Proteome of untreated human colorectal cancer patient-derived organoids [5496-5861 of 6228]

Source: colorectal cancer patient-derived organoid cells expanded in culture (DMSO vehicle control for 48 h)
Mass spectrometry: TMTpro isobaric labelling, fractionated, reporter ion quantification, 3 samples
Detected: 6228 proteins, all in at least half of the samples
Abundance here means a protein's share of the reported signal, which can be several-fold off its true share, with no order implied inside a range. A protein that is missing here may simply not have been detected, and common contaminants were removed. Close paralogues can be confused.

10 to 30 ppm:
ATP11C, Phospholipid-transporting ATPase IG
BORCS7, BLOC-1-related complex subunit 7
CAVIN1, Caveolae-associated protein 1
CCM2, Cerebral cavernous malformations 2 protein
CDC20, Cell division cycle protein 20 homolog
CDK16, Cyclin-dependent kinase 16
CIAO3, Cytosolic iron-sulfur assembly component 3
COMMD2, COMM domain-containing protein 2
COMMD4, COMM domain-containing protein 4
CTU1, Cytoplasmic tRNA 2-thiolation protein 1
DIP2A, Disco-interacting protein 2 homolog A
EFNB1, Ephrin-B1
FADD, FAS-associated death domain protein
FBXL8, F-box/LRR-repeat protein 8
FNTB, Protein farnesyltransferase subunit beta
HIKESHI, Protein Hikeshi
HMGXB4, HMG domain-containing protein 4
KLF5, Krueppel-like factor 5
MED8, Mediator of RNA polymerase II transcription subunit 8
MRPL32, Large ribosomal subunit protein bL32m
MYORG, Myogenesis-regulating glycosidase
NGLY1, Peptide-N(4)-(N-acetyl-beta-glucosaminyl)asparagine amidase
OSBPL1A, Oxysterol-binding protein-related protein 1
OTUD5, OTU domain-containing protein 5
PI4KA, Phosphatidylinositol 4-kinase alpha
POMK, Protein O-mannose kinase
PSEN1, Presenilin-1
RAB28, Ras-related protein Rab-28
RAMAC, RNA guanine-N7 methyltransferase activating subunit
RANBP9, Ran-binding protein 9
RBL2, Retinoblastoma-like protein 2
RC3H1, Roquin-1
RNASEL, 2-5A-dependent ribonuclease
SARM1, NAD(+) hydrolase SARM1
SMAD4, Mothers against decapentaplegic homolog 4
SP1, Transcription factor Sp1
SPG11, Spatacsin
TADA3, Transcriptional adapter 3
TAF5, Transcription initiation factor TFIID subunit 5
TMBIM1, Protein lifeguard 3
TMCO4, Transmembrane and coiled-coil domain-containing protein 4
TP53BP2, Apoptosis-stimulating of p53 protein 2
TSPAN15, Tetraspanin-15
UCKL1, Uridine-cytidine kinase-like 1
UIMC1, BRCA1-A complex subunit RAP80
WASHC2C, WASH complex subunit 2C
WBP2, WW domain-binding protein 2
ZNF768, Zinc finger protein 768
ZZZ3, ZZ-type zinc finger-containing protein 3

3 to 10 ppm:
ABCB6, ATP-binding cassette sub-family B member 6
ABCB8, Mitochondrial potassium channel ATP-binding subunit
ABL2, Tyrosine-protein kinase ABL2
ABRACL, Costars family protein ABRACL
ACOT1, Acyl-coenzyme A thioesterase 1
ACTR6, Actin-related protein 6
ADA, Adenosine deaminase
ADNP2, Activity-dependent neuroprotector homeobox protein 2
AFAP1, Actin filament-associated protein 1
AGPAT1, 1-acyl-sn-glycerol-3-phosphate acyltransferase alpha
AGTRAP, Type-1 angiotensin II receptor-associated protein
AKR1C1, Aldo-keto reductase family 1 member C1
AMFR, E3 ubiquitin-protein ligase AMFR
AMMECR1, Nuclear protein AMMECR1
ANAPC2, Anaphase-promoting complex subunit 2
AP3S2, AP-3 complex subunit sigma-2
AP5B1, AP-5 complex subunit beta-1
ARAF, Serine/threonine-protein kinase A-Raf
ARFGEF3, Brefeldin A-inhibited guanine nucleotide-exchange protein 3
ARID3B, AT-rich interactive domain-containing protein 3B
ARID4B, AT-rich interactive domain-containing protein 4B
ARL15, ADP-ribosylation factor-like protein 15
ARVCF, Splicing regulator ARVCF
ASXL2, Putative Polycomb group protein ASXL2
ATP2A3, Sarcoplasmic/endoplasmic reticulum calcium ATPase 3
ATP5F1EP2, ATP synthase subunit epsilon-like protein, mitochondrial
ATP6AP1, V-type proton ATPase subunit S1
ATP6V1G1, V-type proton ATPase subunit G 1
B3GLCT, Beta-1,3-glucosyltransferase
BAD, Bcl2-associated agonist of cell death
BASP1, Brain acid soluble protein 1
BCL2L12, Bcl-2-like protein 12
BORCS6, BLOC-1-related complex subunit 6
BSDC1, BSD domain-containing protein 1
BTN3A1, Butyrophilin subfamily 3 member A1
C2CD2L, Phospholipid transfer protein C2CD2L
CACTIN, Splicing factor Cactin
CAMK1D, Calcium/calmodulin-dependent protein kinase type 1D
CAMKK2, Calcium/calmodulin-dependent protein kinase kinase 2
CBLL1, E3 ubiquitin-protein ligase Hakai
CCDC117, Coiled-coil domain-containing protein 117
CCNL1, Cyclin-L1
CD55, Complement decay-accelerating factor
CDC42EP1, Cdc42 effector protein 1
CDC42EP5, Cdc42 effector protein 5
CDHR5, Cadherin-related family member 5
CDKN1B, Cyclin-dependent kinase inhibitor 1B
CEPT1, Choline/ethanolaminephosphotransferase 1
CHAF1B, Chromatin assembly factor 1 subunit B
CHKA, Choline kinase alpha
CLK1, Dual specificity protein kinase CLK1
CLK3, Dual specificity protein kinase CLK3
COL17A1, Collagen alpha-1(XVII) chain
COMMD1, COMM domain-containing protein 1
CORO2A, Coronin-2A
COX17, Cytochrome c oxidase copper chaperone
CPA2, Carboxypeptidase A2
CRACR2A, EF-hand calcium-binding domain-containing protein 4B
CRTAP, Cartilage-associated protein
CRTC3, CREB-regulated transcription coactivator 3
CWF19L2, CWF19-like protein 2
CYP24A1, 1,25-dihydroxyvitamin D(3) 24-hydroxylase, mitochondrial
CYP4F12, Cytochrome P450 4F12
DAPK1, Death-associated protein kinase 1
DCAF5, DDB1- and CUL4-associated factor 5
DCAF8, DDB1- and CUL4-associated factor 8
DCTD, Deoxycytidylate deaminase
DCUN1D5, DCN1-like protein 5
DDX43, Probable ATP-dependent RNA helicase DDX43
DNAJB4, DnaJ homolog subfamily B member 4
DNAJC17, DnaJ homolog subfamily C member 17
DOCK5, Dedicator of cytokinesis protein 5
DSCC1, Sister chromatid cohesion protein DCC1
DVL2, Segment polarity protein dishevelled homolog DVL-2
DVL3, Segment polarity protein dishevelled homolog DVL-3
DXO, Decapping and exoribonuclease protein
E2F3, Transcription factor E2F3
EI24, Etoposide-induced protein 2.4 homolog
ELP2, Elongator complex protein 2
ENC1, Ectoderm-neural cortex protein 1
ENDOG, Endonuclease G, mitochondrial
ENSEMBL:ENSBTAP00000018574, (Bos taurus) 55 kDa protein
ENSEMBL:ENSBTAP00000025008, (Bos taurus) hypothetical protein
ENSEMBL:ENSBTAP00000037665, (Bos taurus) similar to Pregnancy zone protein, partial
EPSTI1, Epithelial-stromal interaction protein 1
EREG, Proepiregulin
ERF, ETS domain-containing transcription factor ERF
ESPL1, Separin
FAIM, Fas apoptotic inhibitory molecule 1
FAM107B, Protein FAM107B
FAM210A, Protein FAM210A
FBXO11, F-box only protein 11
FBXO28, F-box only protein 28
FCHSD1, F-BAR and double SH3 domains protein 1
FDX1, Adrenodoxin, mitochondrial
FGGY, FGGY carbohydrate kinase domain-containing protein
FNIP1, Folliculin-interacting protein 1
FRA10AC1, Protein FRA10AC1
FRK, Tyrosine-protein kinase FRK
FRMD8, FERM domain-containing protein 8
GBP4, Guanylate-binding protein 4
GCHFR, GTP cyclohydrolase 1 feedback regulatory protein
GDAP2, Ganglioside-induced differentiation-associated protein 2
GEMIN2, Gem-associated protein 2
GEMIN7, Gem-associated protein 7
GGNBP2, Gametogenetin-binding protein 2
GINS1, DNA replication complex GINS protein PSF1
GNB2, Guanine nucleotide-binding protein G(I)/G(S)/G(T) subunit beta-2
GORAB, RAB6-interacting golgin
GPATCH2, G patch domain-containing protein 2
GPCPD1, Glycerophosphocholine phosphodiesterase GPCPD1
GRAMD2B, GRAM domain-containing protein 2B
GTF2A2, Transcription initiation factor IIA subunit 2
GTF2H2, General transcription factor IIH subunit 2
H-INV:HIT000292931
HAUS7, HAUS augmin-like complex subunit 7
HAUS8, HAUS augmin-like complex subunit 8
HDAC4, Histone deacetylase 4
HECTD4, Probable E3 ubiquitin-protein ligase HECTD4
HINT3, Adenosine 5'-monophosphoramidase HINT3
HLA-B, HLA class I histocompatibility antigen, B alpha chain
HLA-F, HLA class I histocompatibility antigen, alpha chain F
ICAM1, Intercellular adhesion molecule 1
IFIT1, Antiviral innate immune response effector IFIT1
IFIT2, Interferon-induced protein with tetratricopeptide repeats 2
IFT27, Intraflagellar transport protein 27 homolog
IFT57, Intraflagellar transport protein 57 homolog
IL32, Interleukin-32
INO80D, INO80 complex subunit D
INPP5K, Inositol polyphosphate 5-phosphatase K
ISYNA1, Inositol-3-phosphate synthase 1
ITFG2, KICSTOR complex protein ITFG2
ITPKA, Inositol-trisphosphate 3-kinase A
JMY, Junction-mediating and -regulatory protein
KAT14, Cysteine-rich protein 2-binding protein
KAT5, Histone acetyltransferase KAT5
KATNB1, Katanin p80 WD40 repeat-containing subunit B1
KBTBD4, Kelch repeat and BTB domain-containing protein 4
KCNAB2, Voltage-gated potassium channel subunit beta-2
KIF21B, Kinesin-like protein KIF21B
KLK6, Kallikrein-6
L1CAM, Neural cell adhesion molecule L1
LAMB2, Laminin subunit beta-2
LAMP3, Lysosome-associated membrane glycoprotein 3
LCMT2, tRNA wybutosine-synthesizing protein 4
LENG8, Leukocyte receptor cluster member 8
LEO1, RNA polymerase-associated protein LEO1
LLGL1, Lethal(2) giant larvae protein homolog 1
LMBRD2, G-protein coupled receptor-associated protein LMBRD2
LONP2, Lon protease homolog 2, peroxisomal
LPIN3, Phosphatidate phosphatase LPIN3
MAB21L4, Protein mab-21-like 4
MAP4K5, Mitogen-activated protein kinase kinase kinase kinase 5
MARVELD2, MARVEL domain-containing protein 2
MAST2, Microtubule-associated serine/threonine-protein kinase 2
MED13L, Mediator of RNA polymerase II transcription subunit 13-like
MED20, Mediator of RNA polymerase II transcription subunit 20
METAP1D, Methionine aminopeptidase 1D, mitochondrial
Mgu, Uroporphyrinogen-III synthase
MICALL2, MICAL-like protein 2
MID1, E3 ubiquitin-protein ligase Midline-1
MISP3, Uncharacterized protein MISP3
MMP24OS, Protein MMP24OS
MNT, Max-binding protein MNT
MRPL52, Large ribosomal subunit protein mL52
MSL2, E3 ubiquitin-protein ligase MSL2
MSN, Moesin
MTRR, Methionine synthase reductase
MYC, Myc proto-oncogene protein
N4BP2L2, NEDD4-binding protein 2-like 2
NDE1, Nuclear distribution protein nudE homolog 1
NDFIP1, NEDD4 family-interacting protein 1
NECTIN4, Nectin-4
NEURL4, Neuralized-like protein 4
NFKBIA, NF-kappa-B inhibitor alpha
NKD2, Protein naked cuticle homolog 2
NLRX1, NLR family member X1
NMNAT3, Nicotinamide/nicotinic acid mononucleotide adenylyltransferase 3
NMT2, Glycylpeptide N-tetradecanoyltransferase 2
NUDT6, Nucleoside diphosphate-linked moiety X motif 6
NUDT8, Mitochondrial coenzyme A diphosphatase NUDT8
OAS2, 2'-5'-oligoadenylate synthase 2
OPA3, Optic atrophy 3 protein
ORC1, Origin recognition complex subunit 1
PARP12, Protein mono-ADP-ribosyltransferase PARP12
PDCD2, Programmed cell death protein 2
PDE6D, Retinal rod rhodopsin-sensitive cGMP 3',5'-cyclic phosphodiesterase subunit delta
PI4K2B, Phosphatidylinositol 4-kinase type 2-beta
PIGG, GPI ethanolamine phosphate transferase 2, catalytic subunit
PIP4K2B, Phosphatidylinositol 5-phosphate 4-kinase type-2 beta
PLCG2, 1-phosphatidylinositol 4,5-bisphosphate phosphodiesterase gamma-2
PLEKHF2, Pleckstrin homology domain-containing family F member 2
PLEKHG4, Puratrophin-1
PMS2, Mismatch repair endonuclease PMS2
PODXL, Podocalyxin
POFUT2, GDP-fucose protein O-fucosyltransferase 2
PPP1R18, Phostensin
PPP2R2D, Serine/threonine-protein phosphatase 2A 55 kDa regulatory subunit B delta isoform
PPP3CB, Serine/threonine-protein phosphatase 2B catalytic subunit beta isoform
PPP6R2, Serine/threonine-protein phosphatase 6 regulatory subunit 2
PRAF2, PRA1 family protein 2
PRDM11, PR domain-containing protein 11
PRKACB, cAMP-dependent protein kinase catalytic subunit beta
PRKD2, Serine/threonine-protein kinase D2
PROX1, Prospero homeobox protein 1
PRUNE2, Protein prune homolog 2
PTDSS2, Phosphatidylserine synthase 2
PTPN14, Tyrosine-protein phosphatase non-receptor type 14
PUS10, tRNA pseudouridine synthase Pus10
RAB12, Ras-related protein Rab-12
RAB17, Ras-related protein Rab-17
RAB24, Ras-related protein Rab-24
RAB27B, Ras-related protein Rab-27B
RALGPS2, Ras-specific guanine nucleotide-releasing factor RalGPS2
RBBP9, Serine hydrolase RBBP9
RBMX2, RNA-binding motif protein, X-linked 2
RBMXL1, RNA binding motif protein, X-linked-like-1
RBP2, Retinol-binding protein 2
RBPJ, Recombining binding protein suppressor of hairless
RCCD1, RCC1 domain-containing protein 1
RCOR2, REST corepressor 2
REEP4, Receptor expression-enhancing protein 4
RFX5, DNA-binding protein RFX5
RFXANK, DNA-binding protein RFXANK
RGS14, Regulator of G-protein signaling 14
RHOF, Rho-related GTP-binding protein RhoF
RNF14, E3 ubiquitin-protein ligase RNF14
RPS6KB1, Ribosomal protein S6 kinase beta-1
RPS6KB2, Ribosomal protein S6 kinase beta-2
RSAD2, S-adenosylmethionine-dependent nucleotide dehydratase RSAD2
RTL8B, Retrotransposon Gag-like protein 8B
SAMD4B, Protein Smaug homolog 2
SAMD9, Sterile alpha motif domain-containing protein 9
SASS6, Spindle assembly abnormal protein 6 homolog
SCAF1, Splicing factor, arginine/serine-rich 19
SCYL3, Protein-associating with the carboxyl-terminal domain of ezrin
SDCBP2, Syntenin-2
SDHAF4, Succinate dehydrogenase assembly factor 4, mitochondrial
SEC62, Translocation protein SEC62
SELENOT, Thioredoxin reductase-like selenoprotein T
SENP1, Sentrin-specific protease 1
SERPINI1, Neuroserpin
SETD1A, Histone-lysine N-methyltransferase SETD1A
SFXN4, Sideroflexin-4
SFXN5, Sideroflexin-5
SGPP1, Sphingosine-1-phosphate phosphatase 1
SH2B1, SH2B adapter protein 1
SH2D3A, SH2 domain-containing protein 3A
SIGIRR, Single Ig IL-1-related receptor
SLC44A4, Choline transporter-like protein 4
SLC4A2, Anion exchange protein 2
SNAPIN, SNARE-associated protein Snapin
SNX15, Sorting nexin-15
SNX16, Sorting nexin-16
SOWAHB, Ankyrin repeat domain-containing protein SOWAHB
SOX2, Transcription factor SOX-2
SPC24, Kinetochore protein Spc24
STX10, Syntaxin-10
STXBP6, Syntaxin-binding protein 6
SUMF1, Formylglycine-generating enzyme
SYCP2, Synaptonemal complex protein 2
SYF2, Pre-mRNA-splicing factor SYF2
SYTL1, Synaptotagmin-like protein 1
TACO1, Translational activator of cytochrome c oxidase 1
TADA2B, Transcriptional adapter 2-beta
TAOK1, Serine/threonine-protein kinase TAO1
TBC1D10A, TBC1 domain family member 10A
TBC1D20, TBC1 domain family member 20
TBPL1, TATA box-binding protein-like 1
TDRKH, Tudor and KH domain-containing protein
TENT2, Poly(A) RNA polymerase GLD2
TEP1, Telomerase protein component 1
TEX2, Testis-expressed protein 2
TIMM10B, Mitochondrial import inner membrane translocase subunit Tim10 B
TMCC3, Transmembrane and coiled-coil domain protein 3
TMED1, Transmembrane emp24 domain-containing protein 1
TMEM11, Transmembrane protein 11, mitochondrial
TMEM184A, Transmembrane protein 184A
TMEM222, Transmembrane protein 222
TMX4, Thioredoxin-related transmembrane protein 4
TNFAIP8, Tumor necrosis factor alpha-induced protein 8
TNFRSF10B, Tumor necrosis factor receptor superfamily member 10B
TNRC6B, Trinucleotide repeat-containing gene 6B protein
TONSL, Tonsoku-like protein
TOPBP1, DNA topoisomerase 2-binding protein 1
TOR3A, Torsin-3A
TPRKB, EKC/KEOPS complex subunit TPRKB
TRAPPC12, Trafficking protein particle complex subunit 12
TRIM14, Tripartite motif-containing protein 14
TRIM31, E3 ubiquitin-protein ligase TRIM31
TRIM47, E3 ubiquitin-protein ligase TRIM47
TRMT10A, tRNA methyltransferase 10 homolog A
TSC22D2, TSC22 domain family protein 2
TTC9, Tetratricopeptide repeat protein 9A
TTF2, Transcription termination factor 2
TTYH3, Protein tweety homolog 3
TUT4, Terminal uridylyltransferase 4
TXNDC15, Thioredoxin domain-containing protein 15
UBD, Ubiquitin D
UBE2A, Ubiquitin-conjugating enzyme E2 A
USP40, Ubiquitin carboxyl-terminal hydrolase 40
USP54, Ubiquitin carboxyl-terminal hydrolase 54
VEZT, Vezatin
WDR59, GATOR2 complex protein WDR59
WDR81, WD repeat-containing protein 81
WWP1, NEDD4-like E3 ubiquitin-protein ligase WWP1
XXYLT1, Xyloside xylosyltransferase 1
YES1, Tyrosine-protein kinase Yes
YOD1, Ubiquitin thioesterase OTU1
YPEL5, Protein yippee-like 5
ZBTB7B, Zinc finger and BTB domain-containing protein 7B
ZFP91, E3 ubiquitin-protein ligase ZFP91
ZFYVE21, Zinc finger FYVE domain-containing protein 21
ZMYND11, Zinc finger MYND domain-containing protein 11
ZNF579, Zinc finger protein 579
ZNF593, Zinc finger protein 593
ZRSR2, U2 small nuclear ribonucleoprotein auxiliary factor 35 kDa subunit-related protein 2